== Sus scrofa MICOS complex subunit MIC60 (IMMT) ==

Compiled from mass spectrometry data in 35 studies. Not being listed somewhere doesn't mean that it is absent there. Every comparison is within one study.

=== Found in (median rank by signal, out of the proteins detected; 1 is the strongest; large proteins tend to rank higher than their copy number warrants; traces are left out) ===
- right atrium; #59 of 5200 (1 study)
- left atrium; #71 of 5200 (1 study)
- right ventricle; #82 of 5000 (1 study)
- anterior pituitary cells; #100 of 6400 (1 study)
- left ventricle; #120 of 5000 (1 study)
- bladder urothelium; #42 of 490 (1 study)
- heart; #94 of 2400 (1 study)
- oocytes; #98 of 1700 (1 study)
- endometrium; #170 of 5100 (1 study)
- kidney; #160 of 3300 (1 study)
- granulosa cells; #220 of 3700 (2 studies, 110 to 330)
- heart left ventricle; #180 of 2400 (2 studies, 140 to 220)
- caudate nucleus; #260 of 5100 (1 study)
- longissimus dorsi muscle; #330 of 5100 (1 study)
- cecum; #280 of 3500 (1 study)
- skeletal muscle; #250 of 1900 (2 studies, 220 to 280)
- IPEC-J2 cells (Sus scrofa with Salmonella enterica); #270 of 2100 (1 study)
- pancreatic ductal organoids; #560 of 8300 (1 study)
- proximal colon; #380 of 3500 (1 study)
- duodenum; #390 of 3500 (1 study)
- ileum; #380 of 3300 (1 study)
- IPEC-J2 cells; #320 of 2000 (1 study)
- sperm; #310 of 1700 (1 study)
- sperm; #300 of 1500 (2 studies, 140 to 450)
- pituitary gland; #630 of 6400 (1 study)
- cerebral cortex; #560 of 4600 (1 study)
- peripheral blood mononuclear cells; #450 of 2800 (1 study)
- pancreas; #680 of 6500 (2 studies, 330 to 1000)
- distal colon; #490 of 3200 (1 study)
- stomach pylorus; #510 of 3000 (1 study)
- lung upper lobe; #590 of 2900 (1 study)
- lung lower lobe; #630 of 3200 (1 study)
- lung; #730 of 4200 (2 studies, 670 to 790)
- glomerulus; #420 of 1400 (1 study)
- liver; #760 of 3700 (2 studies, 710 to 800)
- lung; #900 of 4600 (1 study)
- fermented sausage (Sus scrofa with Lactococcus lactis); #670 of 1900 (1 study)
- airway leukocytes; #790 of 2400 (1 study)
- breast; #750 of 2200 (1 study)
- artery; #770 of 2100 (1 study)
- stomach fundus; #890 of 2400 (1 study)
- jejunum; #1200 of 3500 (1 study)

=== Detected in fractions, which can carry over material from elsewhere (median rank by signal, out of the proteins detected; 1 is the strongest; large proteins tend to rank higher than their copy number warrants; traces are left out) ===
- gastric parietal cells, stimulation-associated vesicles; #120 of 2400 (1 study)
- gastric parietal cells, tubulovesicles; #230 of 2400 (1 study)
- artery, decellularized extracellular matrix; #540 of 2400 (1 study)

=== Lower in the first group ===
- 360 days vs 60 days of age [backfat of Ningxiang barrow pigs]: 1.3× (n=3)